Homo sapiens TPPP Tubulin polymerization-promoting protein

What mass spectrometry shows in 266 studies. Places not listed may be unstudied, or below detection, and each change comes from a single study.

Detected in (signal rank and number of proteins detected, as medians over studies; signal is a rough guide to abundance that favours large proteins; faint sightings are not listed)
• entorhinal cortex [no. 17 of 4800 (1 study)]
• perirhinal cortex [no. 24 of 4900 (1 study)]
• CA1 region of hippocampus [no. 32 of 5300 (1 study)]
• middle temporal gyrus [no. 46 of 3200 (1 study)]
• sensorimotor cortex [no. 48 of 3200 (1 study)]
• dorsolateral prefrontal cortex [no. 51 of 2800 (1 study)]
• amygdala [no. 44 of 1700 (1 study)]
• cerebral cortex [no. 82 of 5500 (5 studies, 40 to 180)]
• temporal cortex [no. 98 of 4800 (2 studies)]
• hippocampus [no. 97 of 4100 (4 studies, 21 to 110)]
• temporal lobe [no. 100 of 3800 (1 study)]
• white matter [no. 81 of 2000 (6 studies, 41 to 180)]
• brain [no. 110 of 3800 (7 studies, 42 to 610)]
• motor cortex [no. 100 of 3000 (1 study)]
• frontal cortex [no. 130 of 3500 (6 studies, 28 to 280)]
• occipital cortex [no. 160 of 3800 (1 study)]
• prefrontal cortex [no. 120 of 1600 (3 studies, 58 to 160)]
• substantia nigra [no. 220 of 3200 (4 studies, 72 to 310)]
• meninges [no. 190 of 2400 (1 study)]
• high-grade glioma [no. 250 of 3500 (2 studies, 170 to 320)]
• cerebellar cortex [no. 180 of 1500 (1 study)]
• brainstem [no. 290 of 4000 (1 study)]
• parietal cortex [no. 300 of 3700 (1 study)]
• olfactory bulb [no. 280 of 3000 (2 studies, 210 to 340)]
• cerebellum [no. 340 of 3700 (5 studies, 230 to 410)]
• Purkinje cells [no. 320 of 3400 (1 study)]
• dentate gyrus [no. 400 of 4900 (1 study)]
• premotor cortex [no. 380 of 3700 (1 study)]
• brain parenchyma [no. 150 of 570 (1 study)]
• medulla oblongata [no. 380 of 2900 (1 study)]
• differentiated neurons [no. 410 of 3200 (1 study)]
• glioblastoma tumor [no. 440 of 3100 (1 study)]
• intestine [no. 410 of 2200 (1 study)]
• iPSC-derived dopaminergic neurons [no. 840 of 8800 (1 study)]
• BLM cells [no. 840 of 7700 (1 study)]
• brain capillary [no. 200 of 390 (1 study)]
• NCI-H2030 cells [no. 890 of 7900 (1 study)]
• retina [no. 660 of 4100 (2 studies, 580 to 740)]
• glioblastoma [no. 490 of 2300 (3 studies, 16 to 1200)]
• SK-MEL-2 cells [no. 930 of 8000 (1 study)]
• epidermis [no. 560 of 2600 (1 study)]
• SK-MEL-147 cells [no. 1000 of 8000 (1 study)]
• nasal epithelium ALI culture [no. 810 of 4300 (1 study)]
• LPS141 cells [no. 1100 of 8200 (1 study)]
• cerebral arteries [no. 260 of 430 (1 study)]
• nasal epithelium ALI culture (Homo sapiens with Severe acute respiratory syndrome coronavirus 2) [no. 910 of 4300 (1 study)]
• iPSC-derived midbrain dopaminergic neurons [no. 1200 of 6800 (2 studies, 800 to 1500)]
• NCI-H1975 cells [no. 1300 of 7900 (1 study)]
• hippocampal graft (Homo sapiens with Mus musculus) [no. 1300 of 7600 (1 study)]
• neurons [no. 1200 of 5800 (1 study)]
• right atrium [no. 1200 of 5200 (2 studies)]
• colon submucosa/wall [no. 940 of 3000 (1 study)]
• left atrium [no. 1200 of 5300 (1 study)]
• colon [no. 1200 of 4400 (2 studies, 1000 to 1300)]
• intestinal epithelial cell monolayers [no. 1400 of 5500 (1 study)]
• small airway [no. 980 of 2600 (1 study)]
• brain organoids (Homo sapiens with Oropouche virus) [no. 1500 of 5200 (1 study)]
• double-positive cells [no. 1600 of 5800 (1 study)]
• lung [no. 1700 of 5800 (5 studies, 1600 to 2000)]
• bronchoalveolar lavage fluid [no. 1100 of 2000 (3 studies, 1100 to 2400)]
• cortical organoids [no. 1700 of 4900 (3 studies, 1300 to 3100)]
• iPSC-derived neurons [no. 2000 of 6800 (4 studies, 1500 to 2400)]
• cortical neurons [no. 1200 of 2200 (1 study)]
• iPSC-derived neural cells [no. 2300 of 8300 (1 study)]
• tear fluid [no. 1400 of 3100 (4 studies, 1000 to 2000)]
• skeletal muscle [no. 1500 of 3600 (6 studies, 1300 to 2500)]
• pancreatic islets [no. 1800 of 4700 (3 studies, 1300 to 1900)]
• left ventricle [no. 1900 of 5000 (5 studies, 1100 to 4300)]
• SK-MEL-28 cells [no. 2800 of 11000 (1 study)]
• pancreatic neuroendocrine neoplasm [no. 2300 of 7000 (1 study)]
• myocardium [no. 2200 of 6000 (1 study)]
• heart left ventricle [no. 1900 of 4300 (4 studies, 1600 to 2100)]
• air-liquid interface bronchial epithelial cultures (Homo sapiens with Rhinovirus C) [no. 1300 of 1900 (1 study)]
• right ventricle myocardium [no. 1500 of 2600 (1 study)]
• retinal pigment epithelium [no. 2500 of 7100 (1 study)]
• thoracic aorta [no. 2400 of 6800 (1 study)]
• iPSC-derived cortical neurons [no. 2200 of 5500 (2 studies, 1100 to 3400)]
• induced neurons [no. 2300 of 5900 (5 studies, 800 to 3800)]
• spleen [no. 1700 of 3200 (1 study)]
• urinary bladder [no. 2100 of 4600 (1 study)]
• kidney cortex [no. 2400 of 6200 (1 study)]
• midbrain organoids [no. 2000 of 4400 (2 studies, 1200 to 2900)]
• enteroids [no. 2500 of 6300 (1 study)]
• honeycomb cyst airway [no. 1900 of 3500 (1 study)]
• iPSC-derived neuronal cells [no. 2800 of 7600 (1 study)]
• TT cells [no. 2900 of 8100 (1 study)]
• adrenal medulla [no. 1600 of 2400 (1 study)]
• medulloblastoma [no. 2900 of 8200 (1 study)]
• medulloblastoma tumor [no. 3000 of 8300 (1 study)]
• colon mucosa [no. 1800 of 3000 (1 study)]
• jejunal enterocytes [no. 2700 of 6200 (1 study)]
• synovial membrane [no. 2900 of 7000 (1 study)]
• COR-L24 cells [no. 3200 of 8500 (1 study)]
• cerebral organoids [no. 2900 of 6800 (5 studies, 730 to 4100)]
• choroid plexus organoids [no. 2800 of 6300 (1 study)]
• heart [no. 2400 of 4300 (2 studies, 2000 to 2700)]
• iPSC-derived astrocytes (Homo sapiens with JC polyomavirus) [no. 3100 of 7600 (1 study)]
• pluripotent stem cell-derived neurons [no. 2300 of 4100 (1 study)]
• kidney tubulointerstitium [no. 3000 of 6800 (1 study)]
• LGG275 astrocytoma cells [no. 2700 of 5300 (1 study)]
• telencephalic organoids [no. 2900 of 5900 (1 study)]
• soleus muscle [no. 2600 of 4700 (2 studies, 1500 to 3600)]
• jejunal mucosa [no. 3000 of 6400 (1 study)]
• SW1463 cells [no. 3500 of 8600 (1 study)]
• esophagus [no. 3000 of 6000 (1 study)]
• transplanted colon organoids [no. 2700 of 4700 (1 study)]
• HT-29 cells [no. 3500 of 8000 (2 studies, 2700 to 4200)]
• GSC456 glioblastoma stem cells [no. 3300 of 7000 (1 study)]
• iPSC-derived astrocytes [no. 3100 of 6100 (2 studies, 2500 to 3700)]
• lymphoma cell lines [no. 3900 of 9100 (1 study)]
• PC-3 cells [no. 3600 of 7000 (2 studies, 2800 to 4300)]
• neural progenitor cells [no. 3500 of 6700 (2 studies, 2800 to 4200)]
• HCT116 cells [no. 3600 of 7000 (4 studies, 2300 to 6800)]
• A549 cells [no. 3800 of 7400 (6 studies, 2500 to 4700)]
• 22Rv1 cells [no. 3500 of 6100 (2 studies, 2100 to 4900)]
• Merkel cell carcinoma xenograft tumor (Homo sapiens with Mus musculus) [no. 4700 of 11000 (1 study)]
• DAOY cells [no. 3800 of 7000 (1 study)]
• kidney tubules [no. 3200 of 5000 (1 study)]
• stem cell-derived islets [no. 3200 of 4700 (1 study)]
• melanoma [no. 4000 of 7400 (2 studies, 3700 to 4200)]
• stem cell-derived cerebral organoids [no. 3500 of 5600 (1 study)]
• interventricular septum [no. 3500 of 5400 (1 study)]
• intestinal organoid monolayers (Homo sapiens with microbial community) [no. 3800 of 6300 (1 study)]
• A549 cells (Homo sapiens with Influenza A virus) [no. 4500 of 8800 (2 studies, 3800 to 5200)]
• SW620 cells [no. 4100 of 7200 (1 study)]
• HEK293T cells [no. 3900 of 6300 (3 studies, 3600 to 4400)]
• iPSC-derived retinal pigment epithelium [no. 4200 of 7600 (1 study)]
• exocrine pancreas [no. 4000 of 6700 (1 study)]
• intestinal organoid monolayers [no. 3900 of 6300 (1 study)]
• LS180 cells [no. 5200 of 11000 (1 study)]
• K029A cells [no. 4200 of 6600 (1 study)]
• NB1 cells [no. 4800 of 8300 (2 studies, 3100 to 6500)]
• skin organoid epidermis [no. 4400 of 7100 (1 study)]
• liver [no. 4600 of 7500 (2 studies, 4400 to 4700)]
• cardiac organoids [no. 4400 of 6600 (1 study)]
• QBI-293 cells [no. 4500 of 7000 (1 study)]
• HAP1 cells [no. 5000 of 8600 (3 studies, 4800 to 5400)]
• prostate cancer cells [no. 5400 of 9600 (1 study)]
• MM.1S cells [no. 4600 of 6900 (4 studies, 3000 to 5500)]
• colon organoids [no. 4800 of 7400 (1 study)]
• SH-SY5Y cells [no. 5200 of 8700 (3 studies, 4600 to 5800)]
• colon goblet cells [no. 4600 of 6800 (1 study)]
• KCNR cells [no. 5300 of 8700 (1 study)]
• colorectal tumor [no. 5700 of 10000 (1 study)]
• HEK293 cells [no. 5300 of 8600 (4 studies, 2600 to 5400)]
• jejunal enteroids [no. 4700 of 6700 (1 study)]
• RKO cells [no. 5000 of 7300 (1 study)]
• gastric cancer cell lines [no. 5100 of 7500 (1 study)]
• breast [no. 5100 of 7300 (1 study)]
• MEL202 R625G-DEG cells [no. 5400 of 7900 (1 study)]
• NCI-H660 cells [no. 5900 of 9500 (1 study)]
• Mast97 cells [no. 5700 of 8700 (1 study)]
• MAST109 cells [no. 5900 of 8700 (1 study)]
• head and neck squamous cell carcinoma tumor [no. 6200 of 9200 (1 study)]

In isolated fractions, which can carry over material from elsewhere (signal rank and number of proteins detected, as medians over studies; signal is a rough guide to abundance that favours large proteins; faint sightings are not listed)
• hippocampus, RIPA buffer extract [no. 31 of 4200 (1 study)]
• hippocampus, lysis buffer extract [no. 64 of 4300 (1 study)]
• prefrontal cortex, extracellular vesicles [no. 28 of 820 (1 study)]
• frontal cortex, aggregate-depleted supernatant [no. 53 of 1500 (1 study)]
• cerebral cortex, synaptosomes [no. 41 of 840 (1 study)]
• caudate nucleus, extracellular vesicles [no. 41 of 840 (1 study)]
• brain, extracellular matrix [no. 53 of 1200 (1 study)]
• substantia nigra, neuromelanin granules [no. 70 of 1800 (1 study)]
• hippocampus, extracellular vesicles [no. 49 of 870 (1 study)]
• subventricular zone, extracellular matrix [no. 50 of 700 (1 study)]
• frontal cortex, sarkosyl-insoluble fraction [no. 72 of 1400 (2 studies, 62 to 81)]
• frontal cortex, extracellular matrix [no. 66 of 900 (1 study)]
• brain, total lysate [no. 85 of 1100 (1 study)]
• white matter, extracellular vesicles [no. 150 of 3500 (1 study)]
• brain, extracellular vesicles [no. 190 of 2400 (2 studies, 55 to 320)]
• frontal cortex, high-speed pellet [no. 130 of 1100 (1 study)]
• parietal cortex, extracellular matrix [no. 100 of 590 (1 study)]
• cerebral cortex, synaptoneurosomes [no. 310 of 5400 (1 study)]
• brain, sarkosyl-insoluble fraction [no. 230 of 2500 (1 study)]
• brain white matter, myelin [no. 360 of 4600 (1 study)]
• prefrontal cortex, extracellular matrix [no. 100 of 350 (1 study)]
• angular gyrus, Sarkosyl-soluble fraction [no. 370 of 4000 (1 study)]
• substantia nigra, synaptosomes [no. 210 of 1100 (1 study)]
• spinal cord, synaptoneurosomes [no. 560 of 5500 (1 study)]
• Brodmann area 39 cortex, sarkosyl-insoluble fraction [no. 270 of 1200 (1 study)]
• substantia nigra pars compacta, neuromelanin granules [no. 270 of 1200 (1 study)]
• cingulate gyrus, sarkosyl-insoluble fraction [no. 300 of 1100 (1 study)]
• cerebral cortex, insoluble fraction [no. 340 of 1200 (1 study)]
• retina, lysis buffer extract [no. 730 of 4400 (1 study)]
• aorta, heparin cation exchange peak [no. 510 of 1900 (1 study)]
• retina, RIPA buffer extract [no. 840 of 4600 (1 study)]
• cerebral cortex, microvessels [no. 1400 of 6100 (1 study)]
• angular gyrus, sarkosyl-insoluble fraction [no. 2000 of 7500 (1 study)]

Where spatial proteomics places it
• nucleus [Flp-In 293 cells, HEK293 cells]
• nucleus/chromatin [U2OS cells]

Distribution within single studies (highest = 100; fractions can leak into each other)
• HCC70 cells 100, HCC1954 cells 54, HCC1187 cells 27, HCC1937 cells 23, down to SK-BR-3 cells 13
• HCC1419 cells 100, MDA-MB-157 cells 21, HCC1143 cells 21, SUM149PT cells 14, down to T47D cells 9
• HT-29 cells 100, RKO cells 14, induced pluripotent stem cells 12
• G-361 cells 100, SK-MEL-1 cells 40, SK-MEL-3 cells 24, SH-4 cells 11, down to RPMI-7951 cells 5
• TT cells 100, COR-L24 cells 61, KYSE-270 cells 2

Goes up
• human cerebral organoids derived from stem cells | day 43 vs day 0 of differentiation | 1.4-fold (n=4)
• human cerebral organoids derived from stem cells | day 70 vs day 0 of differentiation | 2.4-fold (n=4)
• human cerebral organoids derived from stem cells | day 120 vs day 0 of differentiation | 3.1-fold (n=4)
• cortical neurons differentiated from human induced pluripotent stem cells vs neural progenitor cells differentiated from human induced pluripotent stem cells | neurons vs neural progenitor cells | quantified only in Neurons (n=6)
• 10-week cortical organoids differentiated from human induced pluripotent stem cells vs human induced pluripotent stem cells (UCLiOO017-A-1 line) | cortical organoids (IDMA medium) vs undifferentiated iPSCs | quantified only in IDMA organoid (n=3)
• 10-week cortical organoids differentiated from human induced pluripotent stem cells vs human induced pluripotent stem cells (UCLiOO017-A-1 line) | cortical organoids (BrainPhys medium) vs undifferentiated iPSCs | quantified only in BrainPhys organoid (n=3)
• cultured human cells (FamC set) | Torin vs DMSO | 1.6-fold (n=4)
• human neural stem cells differentiated in culture for 14 days vs human neural stem cells in culture | 14 days of differentiation (PBS) vs undifferentiated | 3.8-fold (n=3)
• human neocortex-derived neuroepithelial stem cell cultures | 30 days of differentiation vs undifferentiated stem cells | 40-fold (n=3)
• human neocortex-derived neuroepithelial stem cell cultures | 60 days of differentiation vs undifferentiated stem cells | 40-fold (n=3)
• human neocortex-derived neuroepithelial stem cell cultures | 90 days of differentiation vs undifferentiated stem cells | 60-fold (n=3)
• human neocortex-derived neuroepithelial stem cell cultures | 120 days of differentiation vs undifferentiated stem cells | 39-fold (n=2)
• human GSC456 glioblastoma stem cells | YRDC knockdown vs control knockdown, both in high threonine medium | 1.4-fold (n=4)
• human HAP1 cells | NUP58 hypomorphic mutant clones vs empty vector control, both early passage | 1.3-fold (n=3)
• human HEK293 cells | MFN2 knockout vs wild type | 1.6-fold (n=5)
• human HEK293T cells | chronic heat stress 39 °C for 4 days vs 37 °C, Hsp90β knockout | 1.9-fold (n=3)
• laser-microdissected hippocampal neurons (CA1 and subiculum) from post-mortem human brain | tangle-bearing neurons from Alzheimer's disease vs control neurons | 1.6-fold (n=11)
• H9 human embryonic stem cells differentiating into induced neurons by NGN2 induction | day 1 vs day 0 of neuronal differentiation | 1.7-fold (n=2)
• H9 human embryonic stem cells differentiating into induced neurons by NGN2 induction | day 2 vs day 0 of neuronal differentiation | 4.6-fold (n=2)
• H9 human embryonic stem cells differentiating into induced neurons by NGN2 induction | day 4 vs day 0 of neuronal differentiation | 7.4-fold (n=2)
• H9 human embryonic stem cells differentiating into induced neurons by NGN2 induction | day 6 vs day 0 of neuronal differentiation | 7.4-fold (n=2); this study has 3 more such comparisons
• human iPSC-derived NGN2-induced glial-free excitatory neurons (igNeurons) differentiated from iPSCs | day 15 vs day 9 of differentiation | 1.6-fold (n=3)
• human iPSC-derived cells carrying doxycycline-inducible NGN2, cultured feeder-free | day 14 of neuronal induction vs undifferentiated iPSCs | quantified only in Day 14 neurons (n=3)
• human iPSC-derived cardiomyocytes | day 60 vs day 5 of maturation, wild type | 6.3-fold (n=3)
• human iPSC-derived cardiomyocytes | day 60 vs day 5 of maturation, cTnC D65A mutant | 4.5-fold (n=3)
• human KOLF2.1J iPSCs differentiated into neurons in culture | day 7 of neuronal differentiation vs undifferentiated iPSCs | 2-fold (n=5)
• human KOLF2.1J iPSCs differentiated into neurons in culture | day 10 of neuronal differentiation vs undifferentiated iPSCs | 3.1-fold (n=5)
• human KOLF2.1J iPSCs differentiated into neurons in culture | day 14 of neuronal differentiation vs undifferentiated iPSCs | 3.3-fold (n=5)
• human KOLF2.1J iPSCs differentiated into neurons in culture | day 21 of neuronal differentiation vs undifferentiated iPSCs | 4.2-fold (n=5)
• human KOLF2.1J iPSCs differentiated into neurons in culture | day 28 of neuronal differentiation vs undifferentiated iPSCs | 6.8-fold (n=5)
• human K029A melanoma cells | pitavastatin (24 h) vs DMSO, in BRAF-inhibitor resistant cells | 1.7-fold (n=3)
• human LM3 hepatocellular carcinoma cells | MALAT1 knockdown vs negative control | quantified only in MALAT1 knockdown (n=3)
• human LUHMES cells differentiated towards neurons in culture | day 15 of differentiation vs day 0, wild type | quantified only in WT day 15 (n=3)
• human NB1 neuroblastoma cells | ALKAL2 with lorlatinib vs ALKAL2 alone, 24 h | 1.4-fold (n=2)
• human OCI-Ly18 diffuse large B cell lymphoma cells | EZH2 inhibitor vs DMSO | 1.8-fold (n=4)
• human OCI-Ly18 diffuse large B cell lymphoma cells | DOT1L inhibitor plus EZH2 inhibitor vs DMSO | 1.6-fold (n=4)
• human PANC-1 pancreatic cancer cells | RMC-7977 (24 h) vs DMSO | 2.2-fold (n=3)
• human PANC-1 pancreatic cancer cells | RMC-7977 (168 h) vs DMSO | 2.3-fold (n=3)
• human pancreatic ductal adenocarcinoma cells | sotorasib (5 days) vs DMSO | 3.4-fold (n=3)
• human ReNcell neural stem cells differentiated into neurons | day 3 vs day 0 of neuronal induction, 2D culture | 3.6-fold (n=2)
• human ReNcell neural stem cells differentiated into neurons | day 8 vs day 0 of neuronal induction, 2D culture | 9.5-fold (n=2)
• human ReNcell neural stem cells differentiated into neurons | day 18 vs day 0 of neuronal induction, 2D culture | 7.3-fold (n=2)
• human ReNcell neural stem cells differentiated into neurons | day 3 vs day 0 of neuronal induction, 3D culture | 3.1-fold (n=2); this study has 2 more such comparisons
• human U251 glioblastoma cells under continuous temozolomide treatment | temozolomide for 13 days vs untreated | 1.7-fold (n=5)

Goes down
• human A549 cells | PR8 wild-type influenza A virus infection vs mock | quantified only in mock (n=6)
• adrenal gland tissue from children | adrenocortical tumour vs normal adrenal tissue | 3.1-fold (n=32)
• surgically resected breast tissue from patients with triple-negative breast cancer | triple-negative breast tumor vs matched adjacent non-tumor tissue | 2.8-fold (n=9)
• brain microvessels isolated from post-mortem human cortex | development group (neonates and infants) vs children and adults | 15-fold (n=10)
• pan-cytokeratin-positive keratinocytes laser-microdissected from FFPE skin biopsies of people | toxic epidermal necrolysis vs healthy skin | 2.4-fold (n=5)
• laser-microdissected epithelial cells from human fallopian tube lesions and high-grade serous carcinoma | STIL vs FOXJ1-negative epithelium | 2.4-fold (n=8)
• laser-microdissected epithelial cells from human fallopian tube lesions and high-grade serous carcinoma | invasive carcinoma vs FOXJ1-negative epithelium | 5.7-fold (n=6)
• human HCT116 colorectal cancer cells | BRG1 knockout after 8 months vs early time point | 1.5-fold (n=2)
• human HEK293 cells | MFN2-FLAG re-expression vs MFN2 knockout | 1.9-fold (n=5)
• human HEK293 cells | ATP5F1B knockout vs wild type | 1.5-fold (n=3)
• human HEK293T cells | MG132 vs DMSO in complete medium | 1.6-fold (n=4)
• human HEK293T cells | MLN4924 vs DMSO in complete medium | 1.5-fold (n=4)
• human HEK293T cells | MG132 vs DMSO in cysteine-free medium | 1.8-fold (n=4)
• laser-microdissected inner epidermis (excluding stratum corneum) of human skin biopsies | lesional vs non-lesional skin of psoriasis patients | 2.8-fold (n=8)
• laser-microdissected inner epidermis (excluding stratum corneum) of human skin biopsies | lesional psoriasis skin vs healthy control skin | 2.9-fold (n=8)
• human KOLF2.1J iPSCs differentiated into neurons in culture | day 3 of neuronal differentiation vs undifferentiated iPSCs | 1.8-fold (n=5)
• human iPSC-derived (KOLF2.1J) neurons differentiated for 21 days | HSV-1 (MOI 1, 5 days) vs mock infection | 1.6-fold (n=3)
• human K029A melanoma cells | chronic BRAF-inhibitor resistant vs parental, both DMSO-treated | 28-fold (n=3)
• lung tissue of non-small cell lung cancer patients | lung tumor vs normal tumor-adjacent tissue | 3.2-fold (n=25)
• early-stage non-small cell lung cancer tumours | large cell carcinoma vs adenocarcinoma | 1.7-fold (n=22)
• hSYN1::dTomato-positive cells FACS-sorted from telencephalic organoids grown from human H9 dual reporter stem cells | day 120 vs day 40 in hSYN1::dTomato+ neurons | 1.4-fold (n=3)
• human pluripotent stem cells differentiating into cerebral organoids | 4 days vs 0 min of differentiation | 2.6-fold (n=4)
• human pluripotent stem cells differentiating into cerebral organoids | 8 days vs 0 min of differentiation | 3.6-fold (n=4)
• laser-microdissected formalin-fixed post-mortem human brain tissue | MS chronic inactive lesion vs control white matter | 4.7-fold (n=3)
• laser-microdissected formalin-fixed post-mortem human brain tissue | MS chronic inactive lesion vs MS periplaque white matter | 3.2-fold (n=3)

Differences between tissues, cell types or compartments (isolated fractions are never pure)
• extracellular vesicles isolated by density gradient from postmortem brain tissue of individuals with Alzheimer's disease | density fraction 7 (mitochondria-enriched EVs) vs fraction 4 (endo-lysosomal-enriched EVs) | 1.5-fold lower (n=8)
• Homo sapiens CD4+ T cells | nucleus vs cytosol, resting cells | 4-fold lower (n=3)
• Homo sapiens CD4+ T cells | membrane/organelle fraction vs cytosol, resting cells | 2.2-fold lower (n=3)
• Homo sapiens | artery vs adjacent parenchyma, non-demented control | 1.6-fold lower (n=4)
• cortical brain tissue of healthy adult humans | isolated cerebral vessels vs bulk cortical tissue | 28-fold lower (n=4)
• laser-microdissected epithelial cells from human fallopian tube lesions and high-grade serous carcinoma | FOXJ1-positive vs FOXJ1-negative epithelium | 3.8-fold higher (n=25)
• Homo sapiens | HT-29 cells vs iPSCs | 7.6-fold higher (n=3)
• Homo sapiens iPSC-derived cortical neurons | neurites vs somata, wild-type ZNF804A | 2.6-fold higher (n=5)
• sorted cells of the IDH1-mutant astrocytoma-derived line LGG275 after growth factor withdrawal | CD44-negative GLAST-negative oligodendrocyte-like cells vs CD44-positive GLAST-positive astrocyte-like cells | 2.1-fold lower (n=3)
• Homo sapiens | hSYN1::dTomato+ neurons vs SOX2::EGFP+ progenitors at day 40 | 2.8-fold higher (n=3)
• Homo sapiens | hSYN1::dTomato+ neurons vs SOX2::EGFP+ progenitors at day 60 | 1.7-fold higher (n=3)
• Homo sapiens | hSYN1::dTomato+ neurons vs SOX2::EGFP+ progenitors at day 120 | 1.4-fold higher (n=3)
• Homo sapiens | islets vs exocrine tissue, non-pregnant | 2.8-fold higher (n=6)

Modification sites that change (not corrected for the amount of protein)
• S160 phosphorylation (O94811): human BL-2 Burkitt lymphoma cells | 30 min anti-IgM stimulation vs unstimulated, both with DMSO solvent | 1.4-fold lower (n=2)
• S160 phosphorylation (O94811): human DLD-1 cells | 10% serum (10 min) vs untreated | 4.4-fold lower (n=4)
• S160 phosphorylation (O94811): human NCI-H358 lung cancer cells | MRTX1257 (24 h) vs DMSO | 2.6-fold higher (n=4)
• S160 phosphorylation (O94811): human NCI-H358 lung cancer cells | MRTX1257 (72 h) vs DMSO | 2.9-fold higher (n=4)
• S160 phosphorylation (O94811): human HaCaT cells | 10% serum (10 min) vs untreated | 3.2-fold lower (n=4)
• S160 phosphorylation (O94811): left ventricle myocardium of adult humans | advanced heart failure vs non-failing control | 2.1-fold lower (n=8)
• S160 phosphorylation (O94811): human HEK293 cells | 14H SGK inhibitor vs DMSO, both with IGF1 | 1.7-fold lower (n=3)
• S160 phosphorylation (O94811): human skin-derived mast cells cultured from skin | SCF (8 min) vs untreated | 3.5-fold lower (n=3)
• S160 phosphorylation (O94811): human skin-derived mast cells cultured from skin | SCF (30 min) vs untreated | 4.1-fold lower (n=3)
• S160 phosphorylation (O94811): human skin-derived mast cells cultured from foreskin tissue | SCF (8 min) vs untreated | 3.5-fold lower (n=3)
• S160 phosphorylation (O94811): human skin-derived mast cells cultured from foreskin tissue | SCF (30 min) vs untreated | 4.1-fold lower (n=3)
• S160 phosphorylation (O94811): human pluripotent stem cells differentiating into cerebral organoids | 4 days vs 0 min of differentiation | 1.6-fold lower (n=4)
• S160 phosphorylation (O94811): human pluripotent stem cells differentiating into cerebral organoids | 8 days vs 0 min of differentiation | 1.4-fold higher (n=4)
• S18 phosphorylation (O94811): left ventricle myocardium of adult humans | advanced heart failure vs non-failing control | 1.9-fold lower (n=8)
• S18 phosphorylation (O94811): human HEK293 cells | 14H SGK inhibitor vs DMSO, both with IGF1 | 1.8-fold lower (n=3)
• S32 phosphorylation (O94811): human cardiac myocytes (HCM) in culture | 10% serum (10 min) vs untreated | 2.8-fold higher (n=4)
• S32 phosphorylation (O94811): left ventricle myocardium of adult humans | advanced heart failure vs non-failing control | 2.9-fold lower (n=8)
• S32 phosphorylation (O94811): human HepG2 cells | 10% serum (10 min) vs untreated | 4.9-fold higher (n=4)
• S32 phosphorylation (O94811): human pluripotent stem cells differentiating into cerebral organoids | 8 days vs 0 min of differentiation | 1.6-fold higher (n=4)